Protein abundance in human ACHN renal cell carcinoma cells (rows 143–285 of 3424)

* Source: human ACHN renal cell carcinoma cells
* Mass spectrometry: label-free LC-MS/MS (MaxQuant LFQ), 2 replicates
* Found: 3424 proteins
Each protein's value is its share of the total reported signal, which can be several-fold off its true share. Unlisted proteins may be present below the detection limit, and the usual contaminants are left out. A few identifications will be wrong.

Large ribosomal subunit protein eL27 (RPL27): 0.12%; Large ribosomal subunit protein eL13 (RPL13): 0.12%; Coronin-1C (CORO1C/CORO6): 0.12%; Malate dehydrogenase, cytoplasmic (MDH1): 0.12%; Small ribosomal subunit protein eS4, X isoform (RPS4X/RPS4Y2): 0.12%; Peroxiredoxin-6 (PRDX6): 0.12%; Tubulin beta-2A chain (TUBB2A): 0.12%; Heterogeneous nuclear ribonucleoprotein L (HNRNPL): 0.12%; Glucose-6-phosphate isomerase (GPI): 0.12%; T-complex protein 1 subunit delta (CCT4): 0.12%; T-complex protein 1 subunit eta (CCT7): 0.12%; Ubiquitin-ribosomal protein eS31 fusion protein (RPS27A/UBA52/UBB/…): 0.12%; Large ribosomal subunit protein eL18 (RPL18): 0.11%; ADP/ATP translocase 2 (SLC25A5/SLC25A31): 0.11%; Phosphoserine aminotransferase (PSAT1): 0.11%.
Prostaglandin E synthase 3 (PTGES3): 0.11%; Rab GDP dissociation inhibitor beta (GDI2): 0.11%; Staphylococcal nuclease domain-containing protein 1 (SND1): 0.11%; Heterogeneous nuclear ribonucleoprotein Q (SYNCRIP): 0.11%; T-complex protein 1 subunit alpha (TCP1): 0.11%; Ras GTPase-activating-like protein IQGAP1 (IQGAP1): 0.11%; Filamin-C (FLNC): 0.11%; Bifunctional purine biosynthesis protein ATIC (ATIC): 0.11%; T-complex protein 1 subunit zeta (CCT6A): 0.11%; Aldehyde dehydrogenase 1A1 (ALDH1A1): 0.11%; Small ribosomal subunit protein uS4 (RPS9): 0.11%; Elongation factor Tu, mitochondrial (TUFM): 0.11%; Integrin beta-1 (ITGB1): 0.11%; ATP-dependent 6-phosphofructokinase, platelet type (PFKP): 0.1%; Superoxide dismutase [Cu-Zn] (SOD1): 0.1%.
Large ribosomal subunit protein uL2 (RPL8): 0.1%; Caveolae-associated protein 1 (CAVIN1): 0.1%; Phosphatidylethanolamine-binding protein 1 (PEBP1): 0.1%; Protein-arginine deiminase type-3 (PADI3/PADI1/PADI4): 0.1%; Poly(rC)-binding protein 2 (PCBP2/PCBP3): 0.1%; Large ribosomal subunit protein uL22 (RPL17): 0.099%; Coactosin-like protein (COTL1): 0.099%; DNA-dependent protein kinase catalytic subunit (PRKDC): 0.099%; Prohibitin 1 (PHB1): 0.098%; Y-box-binding protein 3 (YBX3/YBX2): 0.098%; 26S proteasome non-ATPase regulatory subunit 2 (PSMD2): 0.097%; Aspartate aminotransferase, mitochondrial (GOT2): 0.096%; Transcription intermediary factor 1-beta (TRIM28): 0.096%; Y-box-binding protein 1 (YBX1): 0.095%; Major vault protein (MVP): 0.095%.
Macrophage migration inhibitory factor (MIF): 0.095%; 14-3-3 protein theta (YWHAQ): 0.095%; Stress-induced-phosphoprotein 1 (STIP1): 0.094%; Peptidyl-prolyl cis-trans isomerase B (PPIB): 0.094%; Elongation factor 1-beta (EEF1B2): 0.093%; Fatty acid-binding protein 5 (FABP5/FABP5P3): 0.093%; Glutamine--fructose-6-phosphate aminotransferase [isomerizing] 1 (GFPT1): 0.092%; Small ribosomal subunit protein uS13 (RPS18): 0.092%; ADP-ribosylation factor 1 (ARF1/ARF3): 0.091%; Small ribosomal subunit protein uS17 (RPS11): 0.09%; Transgelin-2 (TAGLN2): 0.09%; Histone H3.2 (H3C15): 0.09%; Parkinson disease protein 7 (PARK7): 0.09%; Interleukin enhancer-binding factor 3 (ILF3): 0.09%; Hepatoma-derived growth factor (HDGF/HDGFL3): 0.089%.
Thioredoxin (TXN): 0.089%; Heterogeneous nuclear ribonucleoprotein F (HNRNPF): 0.088%; Glutamate dehydrogenase 1, mitochondrial (GLUD1/GLUD2): 0.088%; Annexin A6 (ANXA6): 0.088%; Alanine--tRNA ligase, cytoplasmic (AARS1): 0.087%; Peptidyl-prolyl cis-trans isomerase FKBP4 (FKBP4): 0.087%; Large ribosomal subunit protein uL23 (RPL23A): 0.084%; Eukaryotic translation initiation factor 3 subunit A (EIF3A): 0.083%; Proliferating cell nuclear antigen (PCNA): 0.083%; Prohibitin-2 (PHB2): 0.083%; Fibronectin (FN1): 0.082%; Lamina-associated polypeptide 2, isoform alpha (TMPO): 0.082%; Septin-9 (SEPTIN9): 0.082%; Macrophage-capping protein (CAPG): 0.082%; Protein S100-A10 (S100A10): 0.082%.
Sequestosome-1 (SQSTM1): 0.081%; Adenylyl cyclase-associated protein 1 (CAP1): 0.081%; Exportin-2 (CSE1L): 0.081%; Polypyrimidine tract-binding protein 1 (PTBP1): 0.08%; Protein disulfide-isomerase A6 (PDIA6): 0.08%; Adenosine 5'-monophosphoramidase HINT1 (HINT1): 0.08%; Solute carrier family 25 member 3 (SLC25A3): 0.08%; Dihydropyrimidinase-related protein 2 (DPYSL2): 0.08%; Large ribosomal subunit protein eL32 (RPL32): 0.078%; 116 kDa U5 small nuclear ribonucleoprotein component (EFTUD2): 0.078%; Calcyclin-binding protein (CACYBP): 0.078%; Septin-2 (SEPTIN2): 0.078%; Non-selective voltage-gated ion channel VDAC2 (VDAC2): 0.078%; 14-3-3 protein beta/alpha (YWHAB): 0.078%; Ran-specific GTPase-activating protein (RANBP1): 0.078%.
Adenosylhomocysteinase (AHCY): 0.078%; Small ribosomal subunit protein eS19 (RPS19): 0.077%; Caveolin-1 (CAV1/CAV3): 0.077%; Large ribosomal subunit protein eL21 (RPL21): 0.076%; Matrin-3 (MATR3): 0.076%; Tubulin alpha-1C chain (TUBA1C): 0.076%; Large ribosomal subunit protein uL6 (RPL9): 0.075%; Large ribosomal subunit protein uL16 (RPL10/RPL10L): 0.075%; Actin-related protein 3 (ACTR3/ACTR3B/ACTR3C): 0.075%; Ubiquitin-like modifier-activating enzyme 1 (UBA1): 0.075%; Eukaryotic translation initiation factor 3 subunit B (EIF3B): 0.074%; Actin-related protein 2/3 complex subunit 1B (ARPC1B): 0.074%; Nicotinamide N-methyltransferase (NNMT): 0.073%; Ras GTPase-activating protein-binding protein 1 (G3BP1): 0.073%; Eukaryotic translation initiation factor 4 gamma 1 (EIF4G1): 0.073%.
Multifunctional protein CAD (CAD): 0.073%; Caldesmon (CALD1): 0.072%; Large ribosomal subunit protein eL30 (RPL30): 0.072%; Importin-5 (IPO5): 0.072%; Small ribosomal subunit protein uS15 (RPS13): 0.072%; Neutral alpha-glucosidase AB (GANAB): 0.071%; Translationally-controlled tumor protein (TPT1/TPT1P8): 0.071%; Small ribosomal subunit protein eS6 (RPS6): 0.07%; Rho GDP-dissociation inhibitor 1 (ARHGDIA): 0.07%; RNA-binding protein FUS (FUS): 0.07%; 14-3-3 protein gamma (YWHAG): 0.07%; Nucleolar RNA helicase 2 (DDX21): 0.069%; Calumenin (CALU): 0.069%; Protein S100-A11 (S100A11): 0.068%; Tubulin beta-3 chain (TUBB3): 0.068%.
Small ribosomal subunit protein uS9 (RPS16): 0.068%; Serine-threonine kinase receptor-associated protein (STRAP): 0.068%; Lamin-B1 (LMNB1): 0.068%; Bifunctional phosphoribosylaminoimidazole carboxylase/phosphoribosylaminoimidazole succinocarboxamide synthetase (PAICS): 0.068%; Zyxin (ZYX): 0.067%; Transaldolase (TALDO1): 0.067%; Trifunctional enzyme subunit alpha, mitochondrial (HADHA): 0.067%; Cathepsin D (CTSD): 0.067%; Cytosolic non-specific dipeptidase (CNDP2): 0.067%; ATP-dependent RNA helicase DDX39A (DDX39A): 0.066%; ATP-dependent RNA helicase DDX3X (DDX3X/DDX3Y/DDX4): 0.066%; Reticulon-4 (RTN4): 0.065%; Cytoskeleton-associated protein 4 (CKAP4): 0.065%; Inorganic pyrophosphatase (PPA1): 0.065%; Thioredoxin reductase 1, cytoplasmic (TXNRD1): 0.065%.
Small ribosomal subunit protein uS11 (RPS14): 0.064%; Septin-7 (SEPTIN7/SEPTIN14): 0.064%; Proteasome subunit alpha type-6 (PSMA6): 0.064%; Large ribosomal subunit protein eL20 (RPL18A): 0.064%; Transferrin receptor protein 1 (TFRC): 0.064%; Glutathione S-transferase omega-1 (GSTO1): 0.064%; Large ribosomal subunit protein eL15 (RPL15): 0.063%; Proteasome subunit alpha type-5 (PSMA5): 0.063%.